# Fjoh_2367 (peptidylprolyl isomerase) in Flavobacterium johnsoniae

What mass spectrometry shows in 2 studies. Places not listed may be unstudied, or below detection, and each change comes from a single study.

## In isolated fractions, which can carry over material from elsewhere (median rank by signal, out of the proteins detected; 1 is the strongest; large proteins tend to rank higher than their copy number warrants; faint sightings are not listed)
- cultured cells, outer membrane; rank 320 of 1800 (1 study)
- cultured cells, culture medium; rank 290 of 1200 (1 study)
- cultured cells, soluble fraction; rank 540 of 2400 (1 study)